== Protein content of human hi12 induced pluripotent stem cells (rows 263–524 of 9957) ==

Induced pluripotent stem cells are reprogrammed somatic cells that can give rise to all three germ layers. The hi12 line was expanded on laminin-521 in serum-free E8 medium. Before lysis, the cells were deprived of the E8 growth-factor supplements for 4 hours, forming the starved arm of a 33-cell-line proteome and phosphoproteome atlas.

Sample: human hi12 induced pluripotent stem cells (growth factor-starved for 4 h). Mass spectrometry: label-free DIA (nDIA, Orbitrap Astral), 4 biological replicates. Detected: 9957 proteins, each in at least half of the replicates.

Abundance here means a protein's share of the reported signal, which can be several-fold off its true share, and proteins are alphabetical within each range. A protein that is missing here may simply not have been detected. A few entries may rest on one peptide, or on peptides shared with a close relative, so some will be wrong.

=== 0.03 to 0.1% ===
* ACAA2, 3-ketoacyl-CoA thiolase, mitochondrial [P42765]
* ACAT1, Acetyl-CoA acetyltransferase, mitochondrial [P24752]
* ACAT2, Acetyl-CoA acetyltransferase, cytosolic [Q9BWD1]
* ACLY, ATP-citrate synthase [P53396]
* ACP1, Low molecular weight phosphotyrosine protein phosphatase [P24666]
* ACTG1, Actin, cytoplasmic 2 [P63261]
* ACTN2, Alpha-actinin-2 [P35609]
* ADSS2, Adenylosuccinate synthetase isozyme 2 [P30520]
* ALYREF, THO complex subunit 4 [Q86V81]
* ANP32B, Acidic leucine-rich nuclear phosphoprotein 32 family member B [Q92688]
* ANXA3, Annexin A3 [P12429]
* ANXA6, Annexin A6 [P08133]
* ARF4, ADP-ribosylation factor 4 [P18085]
* ARHGDIA, Rho GDP-dissociation inhibitor 1 [P52565]
* ARPC4, Actin-related protein 2/3 complex subunit 4 [P59998]
* ASNS, Asparagine synthetase [glutamine-hydrolyzing] [P08243]
* ATIC, Bifunctional purine biosynthesis protein ATIC [P31939]
* ATP1A1, Sodium/potassium-transporting ATPase subunit alpha-1 [P05023]
* ATP5F1D, ATP synthase F(1) complex subunit delta, mitochondrial [P30049]
* ATP5PB, ATP synthase peripheral stalk subunit b, mitochondrial [P24539]
* ATP5PD, ATP synthase peripheral stalk subunit d, mitochondrial [O75947]
* ATP5PO, ATP synthase peripheral stalk subunit OSCP, mitochondrial [P48047]
* BASP1, Brain acid soluble protein 1 [P80723]
* BLMH, Bleomycin hydrolase [Q13867]
* BZW1, eIF5-mimic protein 2 [Q7L1Q6]
* CACYBP, Calcyclin-binding protein [Q9HB71]
* CALD1, Caldesmon [Q05682]
* CALM1/CALM2/CALM3, Calmodulin-1 [P0DP23]
* CALU, Calumenin [O43852]
* CAND1, Cullin-associated NEDD8-dissociated protein 1 [Q86VP6]
* CANX, Calnexin [P27824]
* CAP1, Adenylyl cyclase-associated protein 1 [Q01518]
* CAPRIN1, Caprin-1 [Q14444]
* CBX3, Chromobox protein homolog 3 [Q13185]
* CCT5, T-complex protein 1 subunit epsilon [P48643]
* CCT7, T-complex protein 1 subunit eta [Q99832]
* CKB, Creatine kinase B-type [P12277]
* CLDN6, Claudin-6 [P56747]
* CLIC4, Chloride intracellular channel protein 4 [Q9Y696]
* CLTCL1, Clathrin heavy chain 2 [P53675]
* CNDP2, Cytosolic non-specific dipeptidase [Q96KP4]
* COA6, Cytochrome c oxidase assembly factor 6 homolog [Q5JTJ3]
* COTL1, Coactosin-like protein [Q14019]
* COX5A, Cytochrome c oxidase subunit 5A, mitochondrial [P20674]
* COX5B, Cytochrome c oxidase subunit 5B, mitochondrial [P10606]
* CRABP1, Cellular retinoic acid-binding protein 1 [P29762]
* CS, Citrate synthase, mitochondrial [O75390]
* CSRP1, Cysteine and glycine-rich protein 1 [P21291]
* CTBP2, C-terminal-binding protein 2 [P56545]
* CYB5R3, NADH-cytochrome b5 reductase 3 [P00387]
* CYCS, Cytochrome c [P99999]
* DAD1, Dolichyl-diphosphooligosaccharide--protein glycosyltransferase subunit DAD1 [P61803]
* DARS1, Aspartate--tRNA ligase, cytoplasmic [P14868]
* DBI, Acyl-CoA-binding protein [P07108]
* DBN1, Drebrin [Q16643]
* DDOST, Dolichyl-diphosphooligosaccharide--protein glycosyltransferase 48 kDa subunit [P39656]
* DDX17, Probable ATP-dependent RNA helicase DDX17 [Q92841]
* DDX21, Nucleolar RNA helicase 2 [Q9NR30]
* DDX39B, Spliceosome RNA helicase DDX39B [Q13838]
* DPYSL2, Dihydropyrimidinase-related protein 2 [Q16555]
* DPYSL3, Dihydropyrimidinase-related protein 3 [Q14195]
* DSTN, Destrin [P60981]
* DUT, Deoxyuridine 5'-triphosphate nucleotidohydrolase, mitochondrial [P33316]
* EEF1B2, Elongation factor 1-beta [P24534]
* EFTUD2, 116 kDa U5 small nuclear ribonucleoprotein component [Q15029]
* EIF1B, Eukaryotic translation initiation factor 1b [O60739]
* EIF3A, Eukaryotic translation initiation factor 3 subunit A [Q14152]
* EIF3B, Eukaryotic translation initiation factor 3 subunit B [P55884]
* EIF3C, Eukaryotic translation initiation factor 3 subunit C [Q99613]
* EIF3F, Eukaryotic translation initiation factor 3 subunit F [O00303]
* EIF3G, Eukaryotic translation initiation factor 3 subunit G [O75821]
* EIF3I, Eukaryotic translation initiation factor 3 subunit I [Q13347]
* EIF3J, Eukaryotic translation initiation factor 3 subunit J [O75822]
* EIF4B, Eukaryotic translation initiation factor 4B [P23588]
* EIF4G1, Eukaryotic translation initiation factor 4 gamma 1 [Q04637]
* EIF4H, Eukaryotic translation initiation factor 4H [Q15056]
* EIF5, Eukaryotic translation initiation factor 5 [P55010]
* EIF6, Eukaryotic translation initiation factor 6 [P56537]
* ERH, Enhancer of rudimentary homolog [P84090]
* ESD, S-formylglutathione hydrolase [P10768]
* EWSR1, RNA-binding protein EWS [Q01844]
* EZR, Ezrin [P15311]
* FAU, Ubiquitin-like FUBI-ribosomal protein eS30 fusion protein [P62861]
* FBL, rRNA 2'-O-methyltransferase fibrillarin [P22087]
* FKBP4, Peptidyl-prolyl cis-trans isomerase FKBP4 [Q02790]
* FLNC, Filamin-C [Q14315]
* FUBP1, Far upstream element-binding protein 1 [Q96AE4]
* FUS, RNA-binding protein FUS [P35637]
* G3BP1, Ras GTPase-activating protein-binding protein 1 [Q13283]
* G3BP2, Ras GTPase-activating protein-binding protein 2 [Q9UN86]
* GANAB, Neutral alpha-glucosidase AB [Q14697]
* GARS1, Glycine--tRNA ligase [P41250]
* GART, Trifunctional purine biosynthetic protein adenosine-3 [P22102]
* GET3, ATPase GET3 [O43681]
* GLO1, Lactoylglutathione lyase [Q04760]
* GLOD4, Glyoxalase domain-containing protein 4 [Q9HC38]
* GLRX3, Glutaredoxin-3 [O76003]
* GMPS, GMP synthase [glutamine-hydrolyzing] [P49915]
* GNAI1, Guanine nucleotide-binding protein G(i) subunit alpha-1 [P63096]
* GOT2, Aspartate aminotransferase, mitochondrial [P00505]
* GPI, Glucose-6-phosphate isomerase [P06744]
* H1-2, Histone H1.2 [P16403]
* H3-7, Histone H3-7 [Q5TEC6]
* HADHB, Trifunctional enzyme subunit beta, mitochondrial [P55084]
* HMGB2, High mobility group protein B2 [P26583]
* HMGB3, High mobility group protein B3 [O15347]
* HNRNPH3, Heterogeneous nuclear ribonucleoprotein H3 [P31942]
* HNRNPL, Heterogeneous nuclear ribonucleoprotein L [P14866]
* HNRNPR, Heterogeneous nuclear ribonucleoprotein R [O43390]
* HSD17B12, Very-long-chain 3-oxoacyl-CoA reductase [Q53GQ0]
* HSPB1, Heat shock protein beta-1 [P04792]
* HSPH1, Heat shock protein 105 kDa [Q92598]
* IARS1, Isoleucine--tRNA ligase, cytoplasmic [P41252]
* IGF2BP1, Insulin-like growth factor 2 mRNA-binding protein 1 [Q9NZI8]
* IMPDH2, Inosine-5'-monophosphate dehydrogenase 2 [P12268]
* IPO5, Importin-5 [O00410]
* IPO7, Importin-7 [O95373]
* IQGAP1, Ras GTPase-activating-like protein IQGAP1 [P46940]
* JPT1, Jupiter microtubule associated homolog 1 [Q9UK76]
* KHDRBS1, KH domain-containing, RNA-binding, signal transduction-associated protein 1 [Q07666]
* KHSRP, Far upstream element-binding protein 2 [Q92945]
* KPNB1, Importin subunit beta-1 [Q14974]
* KRT14, Keratin, type I cytoskeletal 14 [P02533]
* KRT7, Keratin, type II cytoskeletal 7 [P08729]
* L1TD1, LINE-1 type transposase domain-containing protein 1 [Q5T7N2]
* LAMP1, Lysosome-associated membrane glycoprotein 1 [P11279]
* LCP1, Plastin-2 [P13796]
* LMNB2, Lamin-B2 [Q03252]
* LRPPRC, Leucine-rich PPR motif-containing protein, mitochondrial [P42704]
* MAP4, Microtubule-associated protein 4 [P27816]
* MARCKS, Myristoylated alanine-rich C-kinase substrate [P29966]
* MARS1, Methionine--tRNA ligase, cytoplasmic [P56192]
* MAT2A, S-adenosylmethionine synthase isoform type-2 [P31153]
* MCM2, DNA replication licensing factor MCM2 [P49736]
* MCM3, DNA replication licensing factor MCM3 [P25205]
* MCM4, DNA replication licensing factor MCM4 [P33991]
* MCM5, DNA replication licensing factor MCM5 [P33992]
* MCM6, DNA replication licensing factor MCM6 [Q14566]
* MRPS27, Small ribosomal subunit protein mS27 [Q92552]
* MTHFD1, C-1-tetrahydrofolate synthase, cytoplasmic [P11586]
* MYH8, Myosin-8 [P13535]
* MYL12B/MYL12A, Myosin regulatory light chain 12B [O14950]
* MYL6, Myosin light polypeptide 6 [P60660]
* MYL6B, Myosin light chain 6B [P14649]
* MYL9, Myosin regulatory light polypeptide 9 [P24844]
* NAP1L4, Nucleosome assembly protein 1-like 4 [Q99733]
* NONO, Non-POU domain-containing octamer-binding protein [Q15233]
* NPEPPS, Puromycin-sensitive aminopeptidase [P55786]
* NUDT21, Cleavage and polyadenylation specificity factor subunit 5 [O43809]
* OAT, Ornithine aminotransferase, mitochondrial [P04181]
* OLA1, Obg-like ATPase 1 [Q9NTK5]
* PABPC4, Polyadenylate-binding protein 4 [Q13310]
* PABPN1, Polyadenylate-binding protein 2 [Q86U42]
* PAFAH1B2, Platelet-activating factor acetylhydrolase IB subunit alpha2 [P68402]
* PARK7, Parkinson disease protein 7 [Q99497]
* PARP1, Poly [ADP-ribose] polymerase 1 [P09874]
* PEBP1, Phosphatidylethanolamine-binding protein 1 [P30086]
* PFKP, ATP-dependent 6-phosphofructokinase, platelet type [Q01813]
* PGAM1, Phosphoglycerate mutase 1 [P18669]
* PGRMC1, Membrane-associated progesterone receptor component 1 [O00264]
* POU3F2, POU domain, class 3, transcription factor 2 [P20265]
* PPP1CA, Serine/threonine-protein phosphatase PP1-alpha catalytic subunit [P62136]
* PPP1CC, Serine/threonine-protein phosphatase PP1-gamma catalytic subunit [P36873]
* PPP2R1A, Serine/threonine-protein phosphatase 2A 65 kDa regulatory subunit A alpha isoform [P30153]
* PRDX4, Peroxiredoxin-4 [Q13162]
* PRDX5, Peroxiredoxin-5, mitochondrial [P30044]
* PRKCSH, Glucosidase 2 subunit beta [P14314]
* PRKDC, DNA-dependent protein kinase catalytic subunit [P78527]
* PRMT1, Protein arginine N-methyltransferase 1 [Q99873]
* PSIP1, PC4 and SFRS1-interacting protein [O75475]
* PSMA1, Proteasome subunit alpha type-1 [P25786]
* PSMA2, Proteasome subunit alpha type-2 [P25787]
* PSMA3, Proteasome subunit alpha type-3 [P25788]
* PSMA4, Proteasome subunit alpha type-4 [P25789]
* PSMA7, Proteasome subunit alpha type-7 [O14818]
* PSMB1, Proteasome subunit beta type-1 [P20618]
* PSMB2, Proteasome subunit beta type-2 [P49721]
* PSMC1, 26S proteasome regulatory subunit 4 [P62191]
* PSMC3, 26S proteasome regulatory subunit 6A [P17980]
* PSMC4, 26S proteasome regulatory subunit 6B [P43686]
* PSMC5, 26S proteasome regulatory subunit 8 [P62195]
* PSMD1, 26S proteasome non-ATPase regulatory subunit 1 [Q99460]
* PSMD11, 26S proteasome non-ATPase regulatory subunit 11 [O00231]
* PSMD14, 26S proteasome non-ATPase regulatory subunit 14 [O00487]
* PSMD2, 26S proteasome non-ATPase regulatory subunit 2 [Q13200]
* PSMD4, 26S proteasome non-ATPase regulatory subunit 4 [P55036]
* PSME3, Proteasome activator complex subunit 3 [P61289]
* PTBP1, Polypyrimidine tract-binding protein 1 [P26599]
* RAB5A, Ras-related protein Rab-5A [P20339]
* RAB7A, Ras-related protein Rab-7a [P51149]
* RAD23B, UV excision repair protein RAD23 homolog B [P54727]
* RARS1, Arginine--tRNA ligase, cytoplasmic [P54136]
* RCC2, Protein RCC2 [Q9P258]
* RHOA, Transforming protein RhoA [P61586]
* RPL10, Large ribosomal subunit protein uL16 [P27635]
* RPL23, Large ribosomal subunit protein uL14 [P62829]
* RPL28, Large ribosomal subunit protein eL28 [P46779]
* RPL30, Large ribosomal subunit protein eL30 [P62888]
* RPL32, Large ribosomal subunit protein eL32 [P62910]
* RPL35A, Large ribosomal subunit protein eL33 [P18077]
* RPLP1, Large ribosomal subunit protein P1 [P05386]
* RPN1, Dolichyl-diphosphooligosaccharide--protein glycosyltransferase subunit 1 [P04843]
* RPS10P5, Putative ribosomal protein eS10-like [Q9NQ39]
* RPS15, Small ribosomal subunit protein uS19 [P62841]
* RPS17, Small ribosomal subunit protein eS17 [P08708]
* RPS21, Small ribosomal subunit protein eS21 [P63220]
* RPS23, Small ribosomal subunit protein uS12 [P62266]
* RPS26, Small ribosomal subunit protein eS26 [P62854]
* RPS27, Small ribosomal subunit protein eS27 [P42677]
* RSL1D1, Ribosomal L1 domain-containing protein 1 [O76021]
* RTCB, RNA-splicing ligase RtcB homolog [Q9Y3I0]
* RTN4, Reticulon-4 [Q9NQC3]
* RUVBL1, RuvB-like 1 [Q9Y265]
* RUVBL2, RuvB-like 2 [Q9Y230]
* SARS1, Serine--tRNA ligase, cytoplasmic [P49591]
* SHMT2, Serine hydroxymethyltransferase, mitochondrial [P34897]
* SLC1A5, Neutral amino acid transporter B(0) [Q15758]
* SLC25A3, Solute carrier family 25 member 3 [Q00325]
* SLC25A6, ADP/ATP translocase 3 [P12236]
* SLC3A2, Amino acid transporter heavy chain SLC3A2 [P08195]
* SND1, Staphylococcal nuclease domain-containing protein 1 [Q7KZF4]
* SNRPA, U1 small nuclear ribonucleoprotein A [P09012]
* SNRPA1, U2 small nuclear ribonucleoprotein A' [P09661]
* SNRPD1, Small nuclear ribonucleoprotein Sm D1 [P62314]
* SNRPN, Small nuclear ribonucleoprotein-associated protein N [P63162]
* SRI, Sorcin [P30626]
* SRM, Spermidine synthase [P19623]
* SRP14, Signal recognition particle 14 kDa protein [P37108]
* SRSF4, Serine/arginine-rich splicing factor 4 [Q08170]
* SRSF9, Serine/arginine-rich splicing factor 9 [Q13242]
* SSRP1, FACT complex subunit SSRP1 [Q08945]
* SUGT1, Protein SGT1 homolog [Q9Y2Z0]
* SYNGR2, Synaptogyrin-2 [O43760]
* SYPL1, Synaptophysin-like protein 1 [Q16563]
* TARS1, Threonine--tRNA ligase 1, cytoplasmic [P26639]
* TBCA, Tubulin-specific chaperone A [O75347]
* TMED9, Transmembrane emp24 domain-containing protein 9 [Q9BVK6]
* TMPO, Lamina-associated polypeptide 2, isoform alpha [P42166]
* TMSB10, Thymosin beta-10 [P63313]
* TMSB4X, Thymosin beta-4 [P62328]
* TOP2A, DNA topoisomerase 2-alpha [P11388]
* TUBA4A, Tubulin alpha-4A chain [P68366]
* TUBB3, Tubulin beta-3 chain [Q13509]
* TUBB4A, Tubulin beta-4A chain [P04350]
* TXNDC12, Thioredoxin domain-containing protein 12 [O95881]
* TXNDC5, Thioredoxin domain-containing protein 5 [Q8NBS9]
* TXNL1, Thioredoxin-like protein 1 [O43396]
* U2AF2, Splicing factor U2AF 65 kDa subunit [P26368]
* UBA1, Ubiquitin-like modifier-activating enzyme 1 [P22314]
* UBE2I, SUMO-conjugating enzyme UBC9 [P63279]
* UBE2N, Ubiquitin-conjugating enzyme E2 N [P61088]
* UBE2V1, Ubiquitin-conjugating enzyme E2 variant 1 [Q13404]
* USO1, General vesicular transport factor p115 [O60763]
* USP14, Ubiquitin carboxyl-terminal hydrolase 14 [P54578]
* VAT1, Synaptic vesicle membrane protein VAT-1 homolog [Q99536]
* VDAC1, Non-selective voltage-gated ion channel VDAC1 [P21796]
* VDAC3, Non-selective voltage-gated ion channel VDAC3 [Q9Y277]
* YARS1, Tyrosine--tRNA ligase, cytoplasmic [P54577]
* YWHAG, 14-3-3 protein gamma [P61981]
* YWHAH, 14-3-3 protein eta [Q04917]
* YWHAQ, 14-3-3 protein theta [P27348]
* ZYX, Zyxin [Q15942]